# Mus musculus H1-3 Histone H1.3 [P43277] (entries 1 to 221 of 443)

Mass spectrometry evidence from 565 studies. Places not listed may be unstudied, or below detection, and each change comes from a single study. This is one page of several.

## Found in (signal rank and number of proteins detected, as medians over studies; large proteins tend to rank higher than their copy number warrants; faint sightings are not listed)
  blood basophils [rank 1 of 3700 (1 study)]
  cortical projection neurons [rank 1 of 1400 (1 study)]
  spinal cord stem cell cultures [rank 2 of 4900 (1 study)]
  kidney glomerulus [rank 4 of 8800 (1 study)]
  spleen B cells [rank 4 of 5900 (2 studies, 2 to 5)]
  γδT17 cells [rank 4 of 6100 (1 study)]
  leukemia stem cells [rank 4 of 6100 (2 studies, 3 to 6)]
  T cells [rank 4 of 5100 (4 studies, 3 to 5)]
  thymus [rank 6 of 7900 (2 studies)]
  glomerulus [rank 6 of 6300 (3 studies, 5 to 25)]
  liver sinusoidal endothelial cells [rank 7 of 6500 (1 study)]
  natural killer cells [rank 6 of 4600 (2 studies, 4 to 8)]
  bone marrow pro/pre-B cells [rank 6 of 4200 (1 study)]
  pancreatic epithelial cells [rank 8 of 5400 (1 study)]
  glomeruli [rank 11 of 9700 (1 study)]
  B cells [rank 10 of 6000 (1 study)]
  splenic marginal zone B cells [rank 10 of 4900 (1 study)]
  marginal zone B cells [rank 10 of 4900 (1 study)]
  hematopoietic progenitor cells [rank 12 of 6600 (1 study)]
  gastric epithelial cells [rank 10 of 4400 (1 study)]
  induced regulatory T cells [rank 10 of 3800 (1 study)]
  bone marrow neutrophils [rank 11 of 4000 (3 studies, 4 to 14)]
  spinal cord macrophages [rank 16 of 8400 (1 study)]
  lung neutrophils [rank 12 of 4000 (2 studies, 4 to 20)]
  naive CD8+ T cells [rank 14 of 4700 (2 studies, 8 to 19)]
  colon absorptive progenitor cells [rank 8 of 1600 (1 study)]
  cytotoxic T cells [rank 16 of 6600 (5 studies, 11 to 100)]
  immortalized macrophages [rank 9 of 1900 (1 study)]
  colon crypt stem cells [rank 9 of 1600 (1 study)]
  thoracic aorta [rank 21 of 7900 (1 study)]
  GT1-7 cells [rank 16 of 4200 (1 study)]
  colon enterocytes [rank 11 of 1500 (1 study)]
  colon secretory progenitor cells [rank 10 of 1100 (1 study)]
  microglia [rank 26 of 6300 (7 studies, 6 to 590)]
  LLC cells [rank 25 of 5500 (1 study)]
  RIL-175 cells [rank 15 of 1900 (1 study)]
  colon tuft cells [rank 10 of 830 (1 study)]
  embryonic cerebral cortex [rank 28 of 6200 (2 studies, 24 to 33)]
  LM3 cells [rank 28 of 5800 (1 study)]
  kidney abscess (Mus musculus with Staphylococcus aureus) [rank 17 of 2100 (1 study)]
  lymph node T cells [rank 32 of 7000 (1 study)]
  small intestine [rank 11 of 730 (1 study)]
  distal colon [rank 33 of 6000 (1 study)]
  proximal colon [rank 33 of 5900 (1 study)]
  head [rank 36 of 5800 (1 study)]
  CD8+ T cells [rank 42 of 6700 (11 studies, middle half 6 to 120)]
  Th17 cells [rank 38 of 4600 (2 studies, 3 to 72)]
  activated B cells [rank 50 of 7800 (2 studies, 41 to 58)]
  gastruloids [rank 41 of 5000 (1 study)]
  kidney cortex [rank 25 of 1800 (1 study)]
  spinal cord neural stem cells [rank 45 of 5400 (1 study)]
  abscess interface (Mus musculus with Staphylococcus aureus) [rank 29 of 2200 (1 study)]
  splenic red pulp macrophages [rank 53 of 6400 (1 study)]
  spermatogonia [rank 46 of 4600 (1 study)]
  B16 cells [rank 53 of 5600 (1 study)]
  CD4+ T cells [rank 57 of 6100 (9 studies, middle half 23 to 600)]
  bone marrow inflammatory monocytes [rank 64 of 6700 (1 study)]
  cerebellum [rank 47 of 3400 (7 studies, 9 to 1300)]
  Pfa1 cells [rank 54 of 4100 (1 study)]
  MIN6 cells [rank 50 of 3000 (1 study)]
  synovial fluid cells [rank 58 of 3100 (1 study)]
  paw skin [rank 88 of 6900 (2 studies, 85 to 91)]
  skin [rank 55 of 2700 (3 studies, 23 to 1100)]
  embryonic stem cells [rank 82 of 5300 (17 studies, middle half 16 to 550)]
  humerus [rank 19 of 240 (1 study)]
  glomerular endothelial cells [rank 80 of 4000 (1 study)]
  kidney tubules [rank 98 of 6100 (2 studies, 56 to 140)]
  bone marrow-derived macrophages [rank 100 of 6300 (6 studies, 13 to 3900)]
  preMegE bone marrow progenitors [rank 87 of 4200 (1 study)]
  colon [rank 82 of 3700 (6 studies, 6 to 440)]
  NIH-3T3 cells [rank 95 of 4300 (7 studies, 8 to 910)]
  dentate gyrus granule cell layer [rank 95 of 3700 (1 study)]
  blood myeloid cells [rank 120 of 6000 (1 study)]
  cortical neurons [rank 110 of 4800 (6 studies, 36 to 6000)]
  hematopoietic stem cells [rank 120 of 4900 (2 studies, 2 to 230)]
  Paneth cells [rank 120 of 4600 (1 study)]
  3T3-L1 adipocytes [rank 82 of 2200 (1 study)]
  peritoneal macrophages [rank 140 of 6800 (1 study)]
  myeloid-derived suppressor cells [rank 33 of 340 (1 study)]
  sciatic nerve [rank 150 of 6700 (4 studies, 130 to 640)]
  colonic mucus [rank 70 of 1500 (1 study)]
  hepatocytes [rank 98 of 2900 (4 studies, 15 to 320)]
  aorta [rank 86 of 1900 (5 studies, 70 to 170)]
  mesangial cells [rank 120 of 3500 (1 study)]
  ear dermis [rank 88 of 2000 (1 study)]
  feces [rank 63 of 990 (1 study)]
  blood progenitor cells [rank 180 of 8300 (1 study)]
  Paneth cells (Mus musculus with Salmonella enterica) [rank 140 of 4600 (1 study)]
  lung [rank 150 of 5000 (12 studies, middle half 16 to 560)]
  periodontal ligament [rank 47 of 500 (1 study)]
  cultured microglia [rank 180 of 7000 (1 study)]
  pancreas [rank 130 of 3700 (2 studies, 39 to 230)]
  lineage-negative bone marrow cells [rank 140 of 4000 (1 study)]
  podocytes [rank 140 of 3500 (1 study)]
  neural retina [rank 190 of 6200 (2 studies, 5 to 370)]
  aortic root [rank 120 of 2400 (1 study)]
  bone marrow monocytes [rank 160 of 4100 (1 study)]
  prostate [rank 140 of 3100 (2 studies, 32 to 240)]
  Neuro-2a cells [rank 130 of 2700 (2 studies, 26 to 230)]
  testis [rank 190 of 5400 (4 studies, 10 to 440)]
  olfactory bulb [rank 160 of 3600 (1 study)]
  Pfa1 embryonic fibroblasts [rank 120 of 1900 (1 study)]
  colon (Mus musculus with Citrobacter rodentium) [rank 190 of 4700 (1 study)]
  ileum [rank 110 of 1600 (3 studies, 21 to 380)]
  MC3T3 cells [rank 70 of 480 (1 study)]
  Ba/F3 cells [rank 230 of 5300 (2 studies, 200 to 260)]
  preCFU-E bone marrow progenitors [rank 220 of 4400 (1 study)]
  colon epithelial cells [rank 230 of 4700 (5 studies, 49 to 3600)]
  IMG microglial cells [rank 290 of 7700 (2 studies, 180 to 410)]
  macrophages [rank 250 of 5500 (2 studies, 86 to 410)]
  retina [rank 190 of 3000 (11 studies, middle half 40 to 520)]
  back skin dermis [rank 150 of 1900 (1 study)]
  AML12 cells [rank 220 of 4100 (3 studies, 9 to 420)]
  mast cells [rank 300 of 6600 (1 study)]
  pancreatic islets [rank 280 of 5500 (5 studies, 31 to 1900)]
  lung tumor [rank 270 of 5000 (2 studies, 30 to 510)]
  immortalized bone marrow-derived macrophages [rank 250 of 4300 (4 studies, 7 to 640)]
  cortical thymic epithelial cells [rank 210 of 2900 (1 study)]
  bone marrow-derived macrophages (Mus musculus with Mycobacterium avium) [rank 180 of 2100 (1 study)]
  hepatocellular carcinoma tumor [rank 130 of 1100 (1 study)]
  fetal liver HSPCs [rank 250 of 3800 (1 study)]
  embryonic heart ventricle [rank 92 of 500 (1 study)]
  LSK hematopoietic stem and progenitor cells [rank 160 of 1500 (1 study)]
  bone marrow-derived dendritic cells [rank 220 of 2900 (2 studies, 38 to 410)]
  mIMCD-3 cells [rank 300 of 4700 (1 study)]
  primary neurons [rank 140 of 900 (1 study)]
  forebrain [rank 320 of 4700 (2 studies, 4 to 630)]
  liver-recruited macrophages [rank 320 of 4600 (1 study)]
  T-cell blasts [rank 310 of 4100 (1 study)]
  spleen [rank 410 of 7500 (7 studies, 5 to 1600)]
  preosteoclasts [rank 360 of 5600 (1 study)]
  brown adipose tissue [rank 250 of 2600 (5 studies, 53 to 2800)]
  intestinal crypts [rank 300 of 3800 (2 studies, 37 to 560)]
  cortical GFP-negative cells [rank 320 of 3900 (2 studies, 290 to 340)]
  circle of Willis [rank 330 of 4000 (1 study)]
  ventral tegmental area [rank 310 of 3200 (1 study)]
  hippocampal CA pyramidal cell layer [rank 340 of 3800 (1 study)]
  quadriceps muscle [rank 290 of 2600 (2 studies, 200 to 370)]
  lung tumor-derived cells [rank 240 of 1800 (1 study)]
  calvarial osteoblasts [rank 400 of 4800 (1 study)]
  brain [rank 410 of 5100 (21 studies, middle half 170 to 1100)]
  embryonic fibroblasts [rank 400 of 4800 (20 studies, middle half 74 to 880)]
  naive CD4+ T cells [rank 330 of 3100 (3 studies, 78 to 2800)]
  left ventricle [rank 360 of 3600 (4 studies, 120 to 2100)]
  brain endothelial cells [rank 180 of 880 (3 studies, 6 to 310)]
  cortical cultures [rank 310 of 2700 (2 studies, 15 to 610)]
  EpH4 cells [rank 260 of 1800 (1 study)]
  osteoclasts [rank 370 of 3400 (1 study)]
  cancer-associated fibroblasts [rank 470 of 5500 (1 study)]
  heart [rank 380 of 3500 (14 studies, middle half 180 to 760)]
  cortex [rank 330 of 2500 (3 studies, 220 to 540)]
  liver [rank 470 of 5100 (47 studies, middle half 200 to 1500)]
  bronchoalveolar lavage fluid [rank 290 of 1900 (2 studies, 160 to 420)]
  dentate gyrus [rank 460 of 4700 (1 study)]
  hippocampus [rank 470 of 4700 (20 studies, middle half 250 to 820)]
  sperm [rank 470 of 4600 (2 studies, 390 to 550)]
  forepaw [rank 420 of 3500 (1 study)]
  kidney medullary cells [rank 470 of 4200 (1 study)]
  primary myoblasts [rank 520 of 5000 (2 studies, 490 to 540)]
  right ventricle [rank 510 of 4900 (3 studies, 120 to 1900)]
  morula [rank 420 of 3400 (2 studies, 58 to 790)]
  suprachiasmatic nucleus [rank 280 of 1500 (1 study)]
  CGR8 cells [rank 590 of 6000 (1 study)]
  cecum [rank 510 of 4200 (1 study)]
  tear fluid [rank 280 of 1300 (2 studies, 110 to 460)]
  skeletal muscle [rank 460 of 3500 (8 studies, middle half 120 to 840)]
  MutuDC cells [rank 640 of 6400 (1 study)]
  bone marrow [rank 400 of 2500 (3 studies, 12 to 400)]
  cerebral cortex [rank 540 of 4400 (8 studies, middle half 210 to 1000)]
  astrocytes [rank 680 of 6800 (2 studies, 110 to 1200)]
  back skin [rank 490 of 3600 (1 study)]
  intestine [rank 730 of 7800 (2 studies, 520 to 930)]
  spinal cord [rank 480 of 3400 (4 studies, 94 to 4300)]
  cortical cultures (Mus musculus with Human alphaherpesvirus 1) [rank 530 of 4100 (1 study)]
  oral lavage [rank 120 of 200 (1 study)]
  blastocyst [rank 540 of 4200 (5 studies, 5 to 2700)]
  neuroblastoma tumor [rank 770 of 8200 (2 studies, 510 to 1000)]
  diaphragm [rank 660 of 6100 (1 study)]
  embryo [rank 630 of 5400 (2 studies, 46 to 1200)]
  frontal cortex [rank 560 of 4200 (1 study)]
  BV-2 cells [rank 750 of 7100 (2 studies, 10 to 1500)]
  granulosa cells [rank 510 of 3200 (1 study)]
  J774A.1 cells [rank 700 of 5900 (1 study)]
  RAW264.7 cells [rank 670 of 5300 (3 studies, 10 to 1300)]
  renal proximal tubule cells [rank 420 of 2000 (1 study)]
  neural stem cells [rank 760 of 6500 (2 studies, 8 to 1500)]
  hypothalamus [rank 690 of 5100 (4 studies, 370 to 1300)]
  cardiomyocytes [rank 720 of 5500 (3 studies, 180 to 2700)]
  striatum [rank 660 of 4700 (7 studies, 110 to 3000)]
  CT26 cells [rank 450 of 2100 (1 study)]
  late 2-cell embryo [rank 710 of 5200 (2 studies, 570 to 840)]
  liver endothelial cells [rank 650 of 4100 (1 study)]
  kidney [rank 770 of 5800 (13 studies, middle half 270 to 1200)]
  pancreatic cancer cells [rank 920 of 7100 (1 study)]
  neural progenitor cells [rank 780 of 4600 (2 studies, 3 to 1500)]
  intestinal villus [rank 380 of 1000 (1 study)]
  cortical neurons (Mus musculus with West Nile virus) [rank 850 of 4800 (1 study)]
  cochlea [rank 440 of 1300 (1 study)]
  cerebrospinal fluid [rank 640 of 2500 (2 studies, 520 to 760)]
  intestinal smooth muscle [rank 400 of 960 (1 study)]
  prefrontal cortex [rank 970 of 5700 (2 studies, 630 to 1300)]
  stomach [rank 1200 of 8000 (2 studies, 1100 to 1300)]
  ileum (Mus musculus with Schistosoma mansoni) [rank 430 of 1100 (1 study)]
  MII oocytes [rank 960 of 5200 (2 studies, 910 to 1000)]
  epididymal white adipose tissue [rank 820 of 3400 (2 studies, 690 to 960)]
  late 1-cell embryo [rank 1000 of 5200 (2 studies, 880 to 1200)]
  heart endothelial cells [rank 410 of 820 (1 study)]
  nucleus accumbens [rank 590 of 1700 (2 studies, 200 to 990)]
  primary hepatocytes [rank 1100 of 4900 (2 studies, 530 to 1600)]
  rod photoreceptors [rank 510 of 1100 (1 study)]
  oocytes and preimplantation embryos [rank 830 of 2600 (1 study)]
  intestinal crypt (Paneth cell-enriched) [rank 510 of 1000 (1 study)]
  Hoxb8-FL cells [rank 830 of 2600 (1 study)]
  Hoxb8-derived neutrophils [rank 1000 of 3900 (1 study)]
  skeletal muscle endothelial cells [rank 470 of 810 (1 study)]
  gastrocnemius muscle [rank 920 of 3000 (2 studies, 340 to 1500)]
  E0771 cells [rank 1400 of 6000 (1 study)]
  Th2 cells [rank 1500 of 7200 (2 studies, 13 to 3100)]
  pulmonary artery smooth muscle cells [rank 870 of 2200 (1 study)]
  cardiac endothelial cells [rank 860 of 2100 (1 study)]
  alveolar type 2 cells [rank 1200 of 3700 (1 study)]